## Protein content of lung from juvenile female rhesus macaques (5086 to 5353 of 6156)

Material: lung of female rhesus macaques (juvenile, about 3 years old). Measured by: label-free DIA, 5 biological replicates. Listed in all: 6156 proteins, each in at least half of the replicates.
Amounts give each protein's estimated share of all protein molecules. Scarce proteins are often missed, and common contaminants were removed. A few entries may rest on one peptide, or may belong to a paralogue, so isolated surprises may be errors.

| rank | id | protein | abundance (ppm) | seen in |
| --- | --- | --- | --- | --- |
| 5086 | F6SC78 |  | 3.4 | 5/5 |
| 5087 | PHAX | Phosphorylated adapter RNA export protein | 3.4 | 5/5 |
| 5088 | ADGRE5 | Adhesion G protein-coupled receptor E5 | 3.4 | 5/5 |
| 5089 | RALBP1 | RalA-binding protein 1 | 3.4 | 4/5 |
| 5090 | EGK_08885 | Mitochondrial import receptor subunit TOM6 homolog | 3.4 | 4/5 |
| 5091 | F7A4L9 |  | 3.4 | 4/5 |
| 5092 | A0A1D5RHG6 |  | 3.4 | 5/5 |
| 5093 | A0A1D5Q650 |  | 3.4 | 3/5 |
| 5094 | A0A1D5RHR8 |  | 3.4 | 5/5 |
| 5095 | RAP2C | Ras-related protein Rap-2 | 3.4 | 5/5 |
| 5096 | A0A1D5QDD6 |  | 3.4 | 5/5 |
| 5097 | VPS72 | Vacuolar protein sorting 72 homolog | 3.4 | 4/5 |
| 5098 | EGK_14957 | Adenosine 3'-phospho 5'-phosphosulfate transporter 1 | 3.4 | 5/5 |
| 5099 | OGFR | Opioid growth factor receptor | 3.4 | 5/5 |
| 5100 | TTC7B | Tetratricopeptide repeat protein 7B | 3.4 | 5/5 |
| 5101 | MRPL53 | Large ribosomal subunit protein mL53 | 3.4 | 5/5 |
| 5102 | F6RYI5 |  | 3.4 | 4/5 |
| 5103 | GARRE1 | Granule associated Rac and RHOG effector 1 | 3.4 | 5/5 |
| 5104 | UFSP2 | Ufm1-specific protease 2 | 3.4 | 5/5 |
| 5105 | SLC38A10 | Solute carrier family 38 member 10 | 3.3 | 4/5 |
| 5106 | EGK_15679 | Proton-coupled zinc antiporter SLC30A9, mitochondrial | 3.3 | 5/5 |
| 5107 | NAA30 | N-alpha-acetyltransferase 30 | 3.3 | 5/5 |
| 5108 | A0A1D5QZC0 |  | 3.3 | 4/5 |
| 5109 | INTS13 | Cell cycle regulator Mat89Bb homolog | 3.3 | 5/5 |
| 5110 | FHL5 | Four and a half LIM domains protein 5 | 3.3 | 3/5 |
| 5111 | PRC1 | Protein regulator of cytokinesis 1 | 3.3 | 5/5 |
| 5112 | A0A1D5QW34 |  | 3.3 | 5/5 |
| 5113 | CDC40 | Pre-mRNA-processing factor 17 | 3.3 | 5/5 |
| 5114 | MPG | DNA-3-methyladenine glycosylase | 3.3 | 5/5 |
| 5115 | A0A1D5QNG0 |  | 3.3 | 5/5 |
| 5116 | MCAT | Malonyl-CoA-acyl carrier protein transacylase, mitochondrial | 3.3 | 4/5 |
| 5117 | STX6 | Syntaxin 6 | 3.3 | 5/5 |
| 5118 | A0A1D5QU37 |  | 3.3 | 4/5 |
| 5119 | DDX41 | Probable ATP-dependent RNA helicase DDX41 | 3.3 | 5/5 |
| 5120 | ABCD1 | ATP binding cassette subfamily D member 1 | 3.3 | 5/5 |
| 5121 | PWP1 | Periodic tryptophan protein 1 homolog | 3.3 | 5/5 |
| 5122 | TRAF2 | TNF receptor-associated factor | 3.3 | 5/5 |
| 5123 | EGK_11346 | Golgin B1 | 3.3 | 5/5 |
| 5124 | A0A1D5Q7L2 |  | 3.3 | 5/5 |
| 5125 | PCM1 | Pericentriolar material 1 | 3.3 | 5/5 |
| 5126 | F7DIK0 |  | 3.3 | 5/5 |
| 5127 | EGK_07223 | Retinoic acid receptor RXR | 3.3 | 5/5 |
| 5128 | A0A1D5QIY5 |  | 3.3 | 4/5 |
| 5129 | HECTD1 | E3 ubiquitin-protein ligase | 3.3 | 5/5 |
| 5130 | F7DDD4 |  | 3.3 | 5/5 |
| 5131 | EGK_10361 | GATA-type domain-containing protein | 3.3 | 5/5 |
| 5132 | HMGCS1 | Hydroxymethylglutaryl-CoA synthase | 3.3 | 3/5 |
| 5133 | LOC719690 | Unconventional myosin-IXb | 3.3 | 5/5 |
| 5134 | C1orf163 | Cytochrome c oxidase assembly factor 7 | 3.3 | 3/5 |
| 5135 | CD101 | Immunoglobulin superfamily member 2 | 3.3 | 5/5 |
| 5136 | F7H814 |  | 3.3 | 5/5 |
| 5137 | F6SM46 |  | 3.3 | 5/5 |
| 5138 | SAMD9L | Sterile alpha motif domain-containing protein 9-like | 3.3 | 5/5 |
| 5139 | A0A1D5QAK0 |  | 3.3 | 5/5 |
| 5140 | PDE1C | Phosphodiesterase | 3.3 | 5/5 |
| 5141 | EGK_15318 | mitogen-activated protein kinase kinase kinase | 3.3 | 5/5 |
| 5142 | PWP2 | Periodic tryptophan protein 2 homolog | 3.3 | 4/5 |
| 5143 | DIMT1 | rRNA adenine N(6)-methyltransferase | 3.3 | 4/5 |
| 5144 | ARHGAP42 | Rho GTPase-activating protein 42 | 3.3 | 5/5 |
| 5145 | TDRD7 | Tudor domain-containing protein 7 | 3.3 | 4/5 |
| 5146 | ARHGEF28 | Rho guanine nucleotide exchange factor 28 | 3.3 | 5/5 |
| 5147 | ATXN2 | Ataxin 2 | 3.3 | 5/5 |
| 5148 | EMG1 | 18S rRNA (pseudouridine(1248)-N1)-methyltransferase | 3.3 | 4/5 |
| 5149 | DOK2 | Docking protein 2 | 3.3 | 4/5 |
| 5150 | SLIT3 | Slit homolog 3 protein | 3.3 | 5/5 |
| 5151 | CAMKK2 | calcium/calmodulin-dependent protein kinase | 3.3 | 5/5 |
| 5152 | F6QES9 |  | 3.3 | 5/5 |
| 5153 | CORO2A | Coronin | 3.3 | 5/5 |
| 5154 | PIGY | Protein preY, mitochondrial | 3.3 | 5/5 |
| 5155 | FUT11 | GDP-fucose protein O-fucosyltransferase | 3.3 | 5/5 |
| 5156 | SGPL1 | Sphingosine-1-phosphate lyase 1 | 3.3 | 5/5 |
| 5157 | EGK_18505 | Serpin domain-containing protein | 3.3 | 5/5 |
| 5158 | EGK_21235 | Polycystin-2 | 3.3 | 5/5 |
| 5159 | ALG9 | Mannosyltransferase | 3.3 | 5/5 |
| 5160 | A0A1D5Q086 | Cap binding complex dependent translation initiation factor | 3.3 | 5/5 |
| 5161 | AP5M1 | AP-5 complex subunit mu-1 | 3.3 | 4/5 |
| 5162 | TMLHE | Trimethyllysine dioxygenase, mitochondrial | 3.2 | 5/5 |
| 5163 | STON2 | Stonin-2 | 3.2 | 5/5 |
| 5164 | MRPL49 | Large ribosomal subunit protein mL49 | 3.2 | 5/5 |
| 5165 | MOV10 | RNA helicase | 3.2 | 5/5 |
| 5166 | ARHGAP35 | Rho GTPase-activating protein 35 | 3.2 | 5/5 |
| 5167 | GOLT1B | Golgi transport 1B | 3.2 | 5/5 |
| 5168 | MVB12B | Multivesicular body subunit 12B | 3.2 | 4/5 |
| 5169 | EGK_18623 | Ig-like domain-containing protein | 3.2 | 4/5 |
| 5170 | AJUBA | Ajuba LIM protein | 3.2 | 5/5 |
| 5171 | C13H2orf49 | Ashwin | 3.2 | 5/5 |
| 5172 | BAG2 | BAG family molecular chaperone regulator 2 | 3.2 | 5/5 |
| 5173 | DHX38 | RNA helicase | 3.2 | 5/5 |
| 5174 | EGK_06647 | Phosphatidylinositol 3,4,5-trisphosphate 5-phosphatase 2 | 3.2 | 5/5 |
| 5175 | CRYBG1 | Crystallin beta-gamma domain containing 1 | 3.2 | 4/5 |
| 5176 | DTNBP1 | Dystrobrevin binding protein 1 | 3.2 | 5/5 |
| 5177 | HACD4 | Very-long-chain (3R)-3-hydroxyacyl-CoA dehydratase | 3.2 | 5/5 |
| 5178 | DDX59 | Probable ATP-dependent RNA helicase DDX59 | 3.2 | 3/5 |
| 5179 | EGK_06500 | NACHT, LRR and PYD domains-containing protein 10 | 3.2 | 5/5 |
| 5180 | CADPS | Calcium dependent secretion activator | 3.2 | 4/5 |
| 5181 | TBC1D10C | Carabin | 3.2 | 5/5 |
| 5182 | SP1 | Sp1 transcription factor | 3.2 | 4/5 |
| 5183 | A0A1D5QU54 |  | 3.2 | 5/5 |
| 5184 | SLC39A10 | Solute carrier family 39 member 10 | 3.2 | 5/5 |
| 5185 | SCARF2 | Kelch-like protein 22 | 3.2 | 5/5 |
| 5186 | EGK_10293 | Usher syndrome type-1C protein-binding protein 1 | 3.2 | 5/5 |
| 5187 | CRTAP | Cartilage-associated protein | 3.2 | 4/5 |
| 5188 | F7B5X0 |  | 3.2 | 5/5 |
| 5189 | ARFRP1 | ADP-ribosylation factor-related protein 1 | 3.2 | 5/5 |
| 5190 | MLYCD | Malonyl-CoA decarboxylase, mitochondrial | 3.2 | 5/5 |
| 5191 | SHE | SH2 domain-containing adapter protein E | 3.2 | 3/5 |
| 5192 | CD300LG | CD300 molecule like family member g | 3.2 | 3/5 |
| 5193 | F6UMF9 |  | 3.2 | 4/5 |
| 5194 | A0A1D5Q208 |  | 3.2 | 5/5 |
| 5195 | SGTB | Small glutamine-rich tetratricopeptide repeat-containing protein beta | 3.2 | 5/5 |
| 5196 | YIPF1 | Protein YIPF | 3.2 | 3/5 |
| 5197 | SRPK2 | non-specific serine/threonine protein kinase | 3.2 | 5/5 |
| 5198 | ACSF3 | Malonate--CoA ligase ACSF3, mitochondrial | 3.2 | 5/5 |
| 5199 | PON1 | Paraoxonase | 3.2 | 5/5 |
| 5200 | EGK_21345 | Ig-like domain-containing protein | 3.1 | 3/5 |
| 5201 | CDC27 | Cell division cycle protein 27 homolog | 3.1 | 5/5 |
| 5202 | ENGASE | Cytosolic endo-beta-N-acetylglucosaminidase | 3.1 | 5/5 |
| 5203 | A0A1D5Q7A0 |  | 3.1 | 5/5 |
| 5204 | NACC1 | Nucleus accumbens associated 1 | 3.1 | 5/5 |
| 5205 | ITSN2 | Intersectin 2 | 3.1 | 5/5 |
| 5206 | TBC1D23 | TBC1 domain family member 23 | 3.1 | 4/5 |
| 5207 | NOL6 | Nucleolar protein 6 | 3.1 | 5/5 |
| 5208 | LDLRAP1 | Low density lipoprotein receptor adapter protein 1 | 3.1 | 5/5 |
| 5209 | F6VJE1 |  | 3.1 | 5/5 |
| 5210 | BRPF1 | Bromodomain and PHD finger containing 1 | 3.1 | 5/5 |
| 5211 | MTMR11 | Uncharacterized protein | 3.1 | 5/5 |
| 5212 | GALNT1 | Polypeptide N-acetylgalactosaminyltransferase | 3.1 | 5/5 |
| 5213 | IDO1 | Indoleamine 2,3-dioxygenase 1 | 3.1 | 5/5 |
| 5214 | PARS2 | Probable proline--tRNA ligase, mitochondrial | 3.1 | 4/5 |
| 5215 | TAF6 | Transcription initiation factor TFIID subunit 6 | 3.1 | 4/5 |
| 5216 | PRKCE | Protein kinase C epsilon type | 3.1 | 5/5 |
| 5217 | CRNKL1 | Crooked neck-like protein 1 | 3.1 | 5/5 |
| 5218 | TMEM94 | Transmembrane protein 94 | 3.1 | 5/5 |
| 5219 | PLEKHA2 | Pleckstrin homology domain containing A2 | 3.1 | 5/5 |
| 5220 | MRPL39 | Large ribosomal subunit protein mL39 | 3.1 | 5/5 |
| 5221 | G7NR15 |  | 3.1 | 5/5 |
| 5222 | ABCC4 | Multidrug resistance-associated protein 4 | 3.1 | 5/5 |
| 5223 | SPI1 | Spi-1 proto-onco | 3.1 | 5/5 |
| 5224 | F7F708 |  | 3.1 | 5/5 |
| 5225 | A0A1D5QWG2 |  | 3.1 | 5/5 |
| 5226 | GDPGP1 | GDP-D-glucose phosphorylase 1 | 3.1 | 5/5 |
| 5227 | F6PIR9 |  | 3.1 | 4/5 |
| 5228 | SRGAP2 | SLIT-ROBO Rho GTPase-activating protein 2 | 3.1 | 5/5 |
| 5229 | KIT | Mast/stem cell growth factor receptor | 3.1 | 4/5 |
| 5230 | EGK_13950 | ELK domain-containing protein | 3.1 | 5/5 |
| 5231 | ANPEP | Aminopeptidase | 3.1 | 4/5 |
| 5232 | INPP5D | phosphatidylinositol-3,4,5-trisphosphate 5-phosphatase | 3.1 | 5/5 |
| 5233 | F6QTW7 |  | 3.1 | 4/5 |
| 5234 | WASF3 | Wiskott-Aldrich syndrome protein family member | 3.1 | 5/5 |
| 5235 | EGK_10008 | Tyrosine-protein kinase receptor | 3.1 | 5/5 |
| 5236 | TP53I3 | Quinone oxidoreductase PIG3 isoform 1 | 3.1 | 5/5 |
| 5237 | COL5A3 | Collagen type V alpha 3 chain | 3.1 | 3/5 |
| 5238 | NFU1 | NFU1 iron-sulfur cluster scaffold homolog, mitochondrial | 3.1 | 5/5 |
| 5239 | EHBP1L1 | EH domain binding protein 1 like 1 | 3.1 | 5/5 |
| 5240 | CA8 | Carbonic anhydrase | 3.1 | 5/5 |
| 5241 | ITGB3 | Integrin beta | 3.1 | 5/5 |
| 5242 | A0A1D5QE00 |  | 3.1 | 4/5 |
| 5243 | ANAPC7 | Anaphase-promoting complex subunit 7 | 3.1 | 5/5 |
| 5244 | REPS2 | RALBP1 associated Eps domain containing 2 | 3.1 | 5/5 |
| 5245 | F7HDP8 |  | 3.1 | 5/5 |
| 5246 | PIP5K1C | Phosphatidylinositol-4-phosphate 5-kinase type 1 gamma | 3.1 | 5/5 |
| 5247 | BCAS3 | BCAS3 microtubule associated cell migration factor | 3.1 | 5/5 |
| 5248 | RUFY1 | RUN and FYVE domain-containing protein 1 | 3 | 5/5 |
| 5249 | VPS53 | Vacuolar protein sorting-associated protein 53 homolog | 3 | 5/5 |
| 5250 | RASA4 | Ras GTPase-activating protein 4 isoform 1 | 3 | 5/5 |
| 5251 | F7HPS9 |  | 3 | 4/5 |
| 5252 | TMEM231 | Transmembrane protein 231 | 3 | 4/5 |
| 5253 | TTPAL | Alpha-tocopherol transfer protein-like | 3 | 5/5 |
| 5254 | TBL3 | Transducin beta-like protein 3 | 3 | 4/5 |
| 5255 | STARD7 | StAR-related lipid transfer protein 7, mitochondrial | 3 | 5/5 |
| 5256 | BSPRY | RING-type E3 ubiquitin transferase | 3 | 4/5 |
| 5257 | RNMTL1 | RNA methyltransferase-like protein 1 | 3 | 5/5 |
| 5258 | ADCK1 | AarF domain-containing protein kinase 1 | 3 | 4/5 |
| 5259 | A0A1D5QNU8 |  | 3 | 3/5 |
| 5260 | ARMC9 | LisH domain-containing protein ARMC9 | 3 | 5/5 |
| 5261 | FER | Tyrosine-protein kinase | 3 | 5/5 |
| 5262 | EGK_10696 | IRG-type G domain-containing protein | 3 | 5/5 |
| 5263 | A0A1D5QCL9 |  | 3 | 5/5 |
| 5264 | PTBP1 | Polypyrimidine tract-binding protein 1 | 3 | 3/5 |
| 5265 | DOCK7 | Dedicator of cytokinesis 7 | 3 | 5/5 |
| 5266 | THAP11 | THAP domain-containing protein 11 | 3 | 3/5 |
| 5267 | HAT1 | Histone acetyltransferase type B catalytic subunit | 3 | 5/5 |
| 5268 | SCAF8 | SR-related CTD associated factor 8 | 3 | 5/5 |
| 5269 | UPF3B | UPF3B regulator of nonsense mediated mRNA decay | 3 | 5/5 |
| 5270 | SERPINE2 | Glia-derived nexin | 3 | 5/5 |
| 5271 | EGK_08067 | Kinesin-like protein KIF1C | 3 | 5/5 |
| 5272 | A0A1D5QIR0 |  | 3 | 5/5 |
| 5273 | BTN2A1 | RING-type E3 ubiquitin transferase | 3 | 5/5 |
| 5274 | STXBP5 | Syntaxin-binding protein 5 | 3 | 5/5 |
| 5275 | CANT1 | Soluble calcium-activated nucleotidase 1 | 3 | 5/5 |
| 5276 | AGER | Advanced glycosylation end product-specific receptor | 3 | 4/5 |
| 5277 | CSNK1G1 | non-specific serine/threonine protein kinase | 3 | 5/5 |
| 5278 | ACACB | acetyl-CoA carboxylase | 3 | 5/5 |
| 5279 | ARHGEF40 | Rho guanine nucleotide exchange factor 40 | 3 | 5/5 |
| 5280 | A0A1D5R126 |  | 3 | 5/5 |
| 5281 | MMRN1 | Multimerin-1 | 3 | 4/5 |
| 5282 | A0A1D5QGK1 |  | 3 | 5/5 |
| 5283 | DPH5 | diphthine methyl ester synthase | 3 | 5/5 |
| 5284 | KIDINS220 | Kinase D interacting substrate 220 | 3 | 5/5 |
| 5285 | F7ERK5 |  | 3 | 5/5 |
| 5286 | A0A1D5RKM3 |  | 3 | 5/5 |
| 5287 | THSD4 | Thrombospondin type-1 domain-containing protein 4 | 3 | 4/5 |
| 5288 | SRBD1 | S1 RNA-binding domain-containing protein 1 | 2.9 | 5/5 |
| 5289 | ARMT1 | Sugar phosphate phosphatase | 2.9 | 4/5 |
| 5290 | F6QXG9 |  | 2.9 | 5/5 |
| 5291 | ACOT8 | Acyl-coenzyme A thioesterase 8 | 2.9 | 5/5 |
| 5292 | GPC6 | Glypican 6 | 2.9 | 5/5 |
| 5293 | TBC1D22A | TBC1 domain family member 22A | 2.9 | 5/5 |
| 5294 | SMC6 | Structural maintenance of chromosomes protein 6 | 2.9 | 3/5 |
| 5295 | EGK_07133 | lysophospholipase | 2.9 | 5/5 |
| 5296 | MRPS22 | Mitochondrial ribosomal protein S22 | 2.9 | 5/5 |
| 5297 | INTS4 | Integrator complex subunit 4 | 2.9 | 5/5 |
| 5298 | PLEKHA6 | Pleckstrin homology domain containing A6 | 2.9 | 3/5 |
| 5299 | EGK_04243 | Sin3 histone deacetylase corepressor complex component SDS3 | 2.9 | 3/5 |
| 5300 | HECW2 | HECT-type E3 ubiquitin transferase | 2.9 | 5/5 |
| 5301 | CDC23 | Cyclosome subunit 8 | 2.9 | 5/5 |
| 5302 | F6WIE8 |  | 2.9 | 5/5 |
| 5303 | EGK_05685 | Uncharacterized protein | 2.9 | 3/5 |
| 5304 | TBC1D10B | Septin-1 | 2.9 | 5/5 |
| 5305 | PLXNA2 | Plexin-A2 | 2.9 | 5/5 |
| 5306 | PPP1R3D | Protein phosphatase 1 regulatory subunit | 2.9 | 4/5 |
| 5307 | F6RE77 |  | 2.9 | 5/5 |
| 5308 | F7G345 |  | 2.9 | 5/5 |
| 5309 | HEATR5B | HEAT repeat-containing protein 5B | 2.9 | 5/5 |
| 5310 | PEX11B | Peroxisomal membrane protein 11B isoform 1 | 2.9 | 3/5 |
| 5311 | GLE1 | mRNA export factor GLE1 | 2.9 | 4/5 |
| 5312 | TLE3 | TLE family member 3, transcriptional corepressor | 2.9 | 4/5 |
| 5313 | YTHDC1 | YTH domain-containing family protein | 2.9 | 5/5 |
| 5314 | EGK_21029 | Iduronate 2-sulfatase | 2.9 | 5/5 |
| 5315 | BPNT2 | Golgi-resident adenosine 3',5'-bisphosphate 3'-phosphatase | 2.9 | 5/5 |
| 5316 | STARD3NL | MLN64 N-terminal domain homolog | 2.9 | 3/5 |
| 5317 | LOC718510 | Phospholipase A2 group IVC | 2.9 | 4/5 |
| 5318 | LOC708657 | KRAB-related domain-containing protein | 2.9 | 5/5 |
| 5319 | CASP2 | Caspase-2 | 2.9 | 5/5 |
| 5320 | ALKBH4 | AlkB homolog 4, lysine demethylase | 2.9 | 5/5 |
| 5321 | PLD2 | Phospholipase | 2.9 | 5/5 |
| 5322 | F6YYY3 |  | 2.9 | 5/5 |
| 5323 | LGALSL | Galectin | 2.9 | 5/5 |
| 5324 | NUBPL | Iron-sulfur cluster transfer protein NUBPL | 2.9 | 5/5 |
| 5325 | UBXN4 | UBX domain-containing protein 4 | 2.9 | 3/5 |
| 5326 | RMND5A | RING-type E3 ubiquitin transferase | 2.9 | 5/5 |
| 5327 | NR2C2 | Nuclear receptor subfamily 2 group C member 2 | 2.9 | 5/5 |
| 5328 | YOD1 | Ubiquitin thioesterase OTU | 2.9 | 5/5 |
| 5329 | DHX16 | Pre-mRNA-splicing factor ATP-dependent RNA helicase DHX16 | 2.9 | 5/5 |
| 5330 | FLI1 | Fli-1 proto-onco, ETS transcription factor | 2.9 | 5/5 |
| 5331 | WDR11 | WD repeat-containing protein 11 | 2.9 | 5/5 |
| 5332 | F7CRC2 |  | 2.9 | 5/5 |
| 5333 | TNFAIP8L2 | Tumor necrosis factor alpha-induced protein 8-like protein 2 | 2.9 | 5/5 |
| 5334 | NELFE | Negative elongation factor E | 2.9 | 4/5 |
| 5335 | UBE3B | Ubiquitin-protein ligase E3B | 2.8 | 5/5 |
| 5336 | EGK_09247 | Exosome complex component RRP43 | 2.8 | 5/5 |
| 5337 | EGK_21326 | Ig-like domain-containing protein | 2.8 | 3/5 |
| 5338 | GMEB1 | Glucocorticoid modulatory element-binding protein 1 isoform 1 | 2.8 | 5/5 |
| 5339 | ERCC2 | General transcription and DNA repair factor IIH helicase subunit XPD | 2.8 | 5/5 |
| 5340 | EFCC1 | EF-hand and coiled-coil domain containing 1 | 2.8 | 4/5 |
| 5341 | A0A1D5QBM6 |  | 2.8 | 4/5 |
| 5342 | ASPA | Aspartoacylase | 2.8 | 5/5 |
| 5343 | FAF1 | Fas associated factor 1 | 2.8 | 5/5 |
| 5344 | LMTK2 | Serine/threonine-protein kinase LMTK2 | 2.8 | 5/5 |
| 5345 | TCN2 | Transcobalamin-2 | 2.8 | 5/5 |
| 5346 | MCC | MCC regulator of WNT signaling pathway | 2.8 | 4/5 |
| 5347 | SNX21 | Sorting nexin family member 21 | 2.8 | 5/5 |
| 5348 | EGK_17385 | Complex I intermediate-associated protein 30, mitochondrial | 2.8 | 3/5 |
| 5349 | SOS1 | SOS Ras/Rac guanine nucleotide exchange factor 1 | 2.8 | 5/5 |
| 5350 | ARL5A | ADP ribosylation factor like GTPase 5A | 2.8 | 5/5 |
| 5351 | SETX | Probable helicase senataxin | 2.8 | 5/5 |
| 5352 | F7EX02 |  | 2.8 | 4/5 |
| 5353 | FHIT | Bis(5'-adenosyl)-triphosphatase | 2.8 | 4/5 |